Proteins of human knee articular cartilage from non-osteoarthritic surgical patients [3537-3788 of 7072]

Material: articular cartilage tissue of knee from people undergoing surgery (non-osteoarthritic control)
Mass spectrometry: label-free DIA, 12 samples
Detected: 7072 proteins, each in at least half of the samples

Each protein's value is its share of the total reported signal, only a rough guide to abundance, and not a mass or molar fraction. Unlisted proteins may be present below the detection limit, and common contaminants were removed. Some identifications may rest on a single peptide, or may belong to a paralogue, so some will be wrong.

RABAC1 [Q9UI14] [16 ppm]
GALNT18 [Q6P9A2] [16 ppm]
ANTXR2 [P58335] [16 ppm]
PRUNE1 [Q86TP1] [16 ppm]
FLYWCH2 [Q96CP2] [16 ppm]
NLGN2 [Q8NFZ4] [16 ppm]
TPRKB [Q9Y3C4] [16 ppm]
MX1 [P20591] [16 ppm]
NDUFAF3 [Q9BU61] [16 ppm]
HDHD5 [Q9BXW7] [16 ppm]
WLS [Q5T9L3] [16 ppm]
RUNX1 [Q01196] [16 ppm]
PRSS35 [Q8N3Z0] [16 ppm]
ABHD11 [Q8NFV4] [16 ppm]
SELENOM [Q8WWX9] [16 ppm]
DCAKD [Q8WVC6] [16 ppm]
UBL4A [P11441] [16 ppm]
CD84 [Q9UIB8] [16 ppm]
PIP5K1C [O60331] [16 ppm]
DKK3 [Q9UBP4] [16 ppm]
PAM16 [Q9Y3D7] [16 ppm]
NUP37 [Q8NFH4] [16 ppm]
ADPGK [Q9BRR6] [16 ppm]
CHST14 [Q8NCH0] [16 ppm]
GYS1 [P13807] [16 ppm]
RBM25 [P49756] [16 ppm]
SHBG [P04278] [16 ppm]
EVI2B [P34910] [16 ppm]
NPR3 [P17342] [16 ppm]
GHDC [Q8N2G8] [16 ppm]
SNX17 [Q15036] [16 ppm]
GAB1 [Q13480] [16 ppm]
NCBP1 [Q09161] [16 ppm]
STAG1 [Q8WVM7] [16 ppm]
ME3 [Q16798] [16 ppm]
TRAPPC6B [Q86SZ2] [16 ppm]
TYRO3 [Q06418] [16 ppm]
XPNPEP3 [Q9NQH7] [16 ppm]
MXRA8 [Q9BRK3] [16 ppm]
ELP2 [Q6IA86] [16 ppm]
PDK3 [Q15120] [16 ppm]
UBA7 [P41226] [16 ppm]
BAG3 [O95817] [16 ppm]
EGFR [P00533] [16 ppm]
AKT1S1 [Q96B36] [16 ppm]
MEST [Q5EB52] [16 ppm]
TRIP10 [Q15642] [16 ppm]
IGKV2-40/IGKV2D-40 [A0A087WW87] [16 ppm]
ATG5 [Q9H1Y0] [16 ppm]
IGHV1-8 [P0DP01] [16 ppm]
VPS26C [O14972] [16 ppm]
EXOSC2 [Q13868] [16 ppm]
AGTRAP [Q6RW13] [16 ppm]
PPP1R12C [Q9BZL4] [16 ppm]
IFI35 [P80217] [16 ppm]
WNK2 [Q9Y3S1] [16 ppm]
MAN2B2 [Q9Y2E5] [16 ppm]
COMMD4 [Q9H0A8] [16 ppm]
WASL [O00401] [16 ppm]
EIF2B3 [Q9NR50] [16 ppm]
DAAM2 [Q86T65] [16 ppm]
PREX1 [Q8TCU6] [16 ppm]
RBKS [Q9H477] [16 ppm]
TXNL4A [P83876] [16 ppm]
TRAPPC5 [Q8IUR0] [16 ppm]
ACSS1 [Q9NUB1] [16 ppm]
CDC73 [Q6P1J9] [16 ppm]
ACTG1 [P63261] [16 ppm]
PPID [Q08752] [16 ppm]
TRMT6 [Q9UJA5] [16 ppm]
SLC25A19 [Q9HC21] [16 ppm]
PHEX [P78562] [16 ppm]
AGO2 [Q9UKV8] [16 ppm]
SCYL1 [Q96KG9] [16 ppm]
MTIF2 [P46199] [16 ppm]
G0S2 [P27469] [16 ppm]
CLPTM1 [O96005] [16 ppm]
TNS3 [Q68CZ2] [16 ppm]
CHST10 [O43529] [16 ppm]
TRIP6 [Q15654] [16 ppm]
ANO5 [Q75V66] [16 ppm]
SYK [P43405] [16 ppm]
OARD1 [Q9Y530] [16 ppm]
MRPL46 [Q9H2W6] [16 ppm]
KIAA0040 [Q15053] [16 ppm]
LDLRAP1 [Q5SW96] [16 ppm]
METRNL [Q641Q3] [16 ppm]
INPP5K [Q9BT40] [16 ppm]
NAA50 [Q9GZZ1] [16 ppm]
SERINC3 [Q13530] [16 ppm]
ARMC10 [Q8N2F6] [16 ppm]
NAA15 [Q9BXJ9] [15 ppm]
ZW10 [O43264] [15 ppm]
UBE2E3 [Q969T4] [15 ppm]
PPP6C [O00743] [15 ppm]
IL33 [O95760] [15 ppm]
SKIC3 [Q6PGP7] [15 ppm]
FTO [Q9C0B1] [15 ppm]
PIP5K1A [Q99755] [15 ppm]
RGS19 [P49795] [15 ppm]
SNX8 [Q9Y5X2] [15 ppm]
PIGG [Q5H8A4] [15 ppm]
PMPCB [O75439] [15 ppm]
RPTOR [Q8N122] [15 ppm]
PTPN9 [P43378] [15 ppm]
GOLGA3 [Q08378] [15 ppm]
ABCB8 [Q9NUT2] [15 ppm]
ITM2B [Q9Y287] [15 ppm]
SMAD4 [Q13485] [15 ppm]
LIMCH1 [Q9UPQ0] [15 ppm]
IFIT2 [P09913] [15 ppm]
HDDC2 [Q7Z4H3] [15 ppm]
EIF2B5 [Q13144] [15 ppm]
RIN3 [Q8TB24] [15 ppm]
AS3MT [Q9HBK9] [15 ppm]
MPRIP [Q6WCQ1] [15 ppm]
ARMC1 [Q9NVT9] [15 ppm]
PKN1 [Q16512] [15 ppm]
B3GALT6 [Q96L58] [15 ppm]
COQ9 [O75208] [15 ppm]
ARHGAP12 [Q8IWW6] [15 ppm]
AKT1 [P31749] [15 ppm]
CRYZL1 [O95825] [15 ppm]
RNF2 [Q99496] [15 ppm]
KHDRBS3 [O75525] [15 ppm]
PDP1 [Q9P0J1] [15 ppm]
PIGU [Q9H490] [15 ppm]
SPAG9 [O60271] [15 ppm]
ATL2 [Q8NHH9] [15 ppm]
PLAA [Q9Y263] [15 ppm]
DHRS4 [Q9BTZ2] [15 ppm]
PACS1 [Q6VY07] [15 ppm]
PFKFB2 [O60825] [15 ppm]
PLXND1 [Q9Y4D7] [15 ppm]
TPCN1 [Q9ULQ1] [15 ppm]
GALC [P54803] [15 ppm]
MRPL16 [Q9NX20] [15 ppm]
OSBPL2 [Q9H1P3] [15 ppm]
MGMT [P16455] [15 ppm]
SEPHS2 [Q99611] [15 ppm]
CLDND1 [Q9NY35] [15 ppm]
CLCN6 [P51797] [15 ppm]
PSMG3 [Q9BT73] [15 ppm]
PTPN23 [Q9H3S7] [15 ppm]
AP1S1 [P61966] [15 ppm]
ACSL3 [O95573] [15 ppm]
BMPER [Q8N8U9] [15 ppm]
CTTNBP2NL [Q9P2B4] [15 ppm]
IPO4 [Q8TEX9] [15 ppm]
NDUFB8 [O95169] [15 ppm]
TMEM230 [Q96A57] [15 ppm]
MAVS [Q7Z434] [15 ppm]
WASH6P [Q9NQA3] [15 ppm]
COL8A2 [P25067] [15 ppm]
TBK1 [Q9UHD2] [15 ppm]
CNPY2 [Q9Y2B0] [15 ppm]
CNPY3 [Q9BT09] [15 ppm]
GSTM4 [Q03013] [15 ppm]
FKBP15 [Q5T1M5] [15 ppm]
CTBP2 [P56545] [15 ppm]
TBC1D5 [Q92609] [15 ppm]
HLA-DMB [P28068] [15 ppm]
LEMD3 [Q9Y2U8] [15 ppm]
TNPO2 [O14787] [15 ppm]
OSBPL8 [Q9BZF1] [15 ppm]
GOSR1 [O95249] [15 ppm]
HS2ST1 [Q7LGA3] [15 ppm]
USP46 [P62068] [15 ppm]
TNFAIP2 [Q03169] [15 ppm]
MEDAG [Q5VYS4] [15 ppm]
TBCD [Q9BTW9] [15 ppm]
SNX24 [Q9Y343] [15 ppm]
UCHL5 [Q9Y5K5] [15 ppm]
VPS36 [Q86VN1] [15 ppm]
ANTXR1 [Q9H6X2] [15 ppm]
AMPD3 [Q01432] [15 ppm]
IL16 [Q14005] [15 ppm]
GET4 [Q7L5D6] [15 ppm]
MRPS9 [P82933] [15 ppm]
SRRM1 [Q8IYB3] [15 ppm]
PPL [O60437] [15 ppm]
SCAF8 [Q9UPN6] [15 ppm]
OCIAD2 [Q56VL3] [15 ppm]
MTREX [P42285] [15 ppm]
MPG [P29372] [15 ppm]
OXA1L [Q15070] [15 ppm]
POLR2H [P52434] [15 ppm]
SDSL [Q96GA7] [15 ppm]
NUP54 [Q7Z3B4] [15 ppm]
PARP12 [Q9H0J9] [15 ppm]
BLOC1S6 [Q9UL45] [15 ppm]
RING1 [Q06587] [15 ppm]
PTBP3 [O95758] [15 ppm]
RCC1 [P18754] [15 ppm]
RGN [Q15493] [15 ppm]
PFDN6 [O15212] [15 ppm]
MRPL47 [Q9HD33] [15 ppm]
ABCF1 [Q8NE71] [15 ppm]
ISY1 [Q9ULR0] [15 ppm]
GADD45GIP1 [Q8TAE8] [14 ppm]
PI4K2A [Q9BTU6] [14 ppm]
ADH1C [P00326] [14 ppm]
SLC38A10 [Q9HBR0] [14 ppm]
ADI1 [Q9BV57] [14 ppm]
RAB3GAP1 [Q15042] [14 ppm]
RAB3D [O95716] [14 ppm]
ATP2A3 [Q93084] [14 ppm]
EPHB4 [P54760] [14 ppm]
ENOSF1 [Q7L5Y1] [14 ppm]
BABAM2 [Q9NXR7] [14 ppm]
TJP2 [Q9UDY2] [14 ppm]
VPS41 [P49754] [14 ppm]
AMDHD2 [Q9Y303] [14 ppm]
ABHD15 [Q6UXT9] [14 ppm]
G3BP2 [Q9UN86] [14 ppm]
LYPLA2 [O95372] [14 ppm]
APOO [Q9BUR5] [14 ppm]
IGLV4-69 [A0A075B6H9] [14 ppm]
SRSF5 [Q13243] [14 ppm]
ARMCX1 [Q9P291] [14 ppm]
QTRT1 [Q9BXR0] [14 ppm]
SLC12A9 [Q9BXP2] [14 ppm]
ZC2HC1A [Q96GY0] [14 ppm]
PRPF31 [Q8WWY3] [14 ppm]
PIK3R1 [P27986] [14 ppm]
MTMR9 [Q96QG7] [14 ppm]
SPTLC1 [O15269] [14 ppm]
PPP1R9B [Q96SB3] [14 ppm]
DDB2 [Q92466] [14 ppm]
POLR1D [P0DPB5] [14 ppm]
NCK2 [O43639] [14 ppm]
OSBPL1A [Q9BXW6] [14 ppm]
SMN1 [Q16637] [14 ppm]
SMAD3 [P84022] [14 ppm]
ARL6 [Q9H0F7] [14 ppm]
ECE1 [P42892] [14 ppm]
ENPP4 [Q9Y6X5] [14 ppm]
TMEM97 [Q5BJF2] [14 ppm]
HLA-DMA [P28067] [14 ppm]
RHBDD2 [Q6NTF9] [14 ppm]
CKAP5 [Q14008] [14 ppm]
ELAC2 [Q9BQ52] [14 ppm]
UPF2 [Q9HAU5] [14 ppm]
ERI1 [Q8IV48] [14 ppm]
PPIL4 [Q8WUA2] [14 ppm]
PACSIN3 [Q9UKS6] [14 ppm]
MAP3K20 [Q9NYL2] [14 ppm]
PLEKHA1 [Q9HB21] [14 ppm]
MYD88 [Q99836] [14 ppm]
TACO1 [Q9BSH4] [14 ppm]
LRRC40 [Q9H9A6] [14 ppm]
STRN [O43815] [14 ppm]